BTB/POZ domain-containing protein 10 (Btbd10) in Mus musculus [Q80X66]

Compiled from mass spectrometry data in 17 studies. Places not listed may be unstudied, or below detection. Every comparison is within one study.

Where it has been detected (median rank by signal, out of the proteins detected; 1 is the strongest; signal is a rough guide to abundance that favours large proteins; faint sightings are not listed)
MIN6 cells: no. 1100 of 8300 (1 study)
MII oocytes: no. 2200 of 5200 (2 studies, 1800 to 2600)
1-cell embryo: no. 1700 of 2500 (1 study)
late 1-cell embryo: no. 2400 of 5200 (2 studies, 1900 to 2900)
full-grown oocytes: no. 2400 of 4200 (1 study)
embryonic stem cells: no. 3700 of 6400 (1 study)
kidney: no. 4000 of 6800 (1 study)
cerebral cortex: no. 4600 of 8600 (1 study)
IMG microglial cells: no. 5500 of 8100 (1 study)
hippocampus: no. 5800 of 8400 (1 study)
brain: no. 6600 of 9900 (1 study)

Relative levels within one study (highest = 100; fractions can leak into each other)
MII oocytes 100, late 1-cell embryo 88, late 2-cell embryo 35, blastocyst 28, down to morula 21

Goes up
Compound 27 Elovl1 inhibitor (5 days) vs vehicle — cytoplasmic fraction of bone marrow cells from INR leukemic mice co-cultured with bone marrow endothelial cells — 1.5x (n=3)
Tmed6 knockdown vs control — mouse MIN6 pancreatic beta-cells — 1.5x (n=4)
postnatal day 15 vs day 10 — oocytes isolated from mouse ovaries — 4.2x (n=6)
Psmb7 knockout vs ROSA control knockout, untreated — RAW264.7-Dox-Cas9 mouse macrophage cells with Cas9 induced by doxycycline — 2.5x (n=3)
Psmb7 knockout vs ROSA control knockout, both stimulated with LPS — RAW264.7-Dox-Cas9 mouse macrophage cells with Cas9 induced by doxycycline — 2.1x (n=3)

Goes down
rapamycin vs no rapamycin, both with anti-IgM + anti-CD40 + IL-4 — primary B cells from mouse lymph nodes, activated in culture — quantified only in IgM+CD40+IL-4 (n=3)
cycloheximide (12 h) vs untreated (12 h) — cultured early preimplantation embryos of mice — 2.9x (n=2)
late 2-cell embryo vs late 1-cell embryo — mouse oocytes and preimplantation embryos — 2.5x (n=3)
4F mini-oocytes (day 21) vs in vivo fully grown oocytes — oocyte-like cells (mini-oocytes) induced in culture from mouse embryonic stem cells vs fully grown oocytes collected from ovaries of mice — 6.7x (n=3)

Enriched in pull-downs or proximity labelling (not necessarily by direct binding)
FLAG-Eif4a2 PTC pull-down vs empty FLAG vector — anti-FLAG pull-downs from Eif4a2-knockout mouse embryonic stem cells — quantified only in Eif4a2 PTC (n=3)

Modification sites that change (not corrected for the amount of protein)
S75 phosphorylation (Q80X66): TrkC D240A;D242A knock-in vs wild type — cortex of 4-6 week-old mice — 1.7x lower (n=4)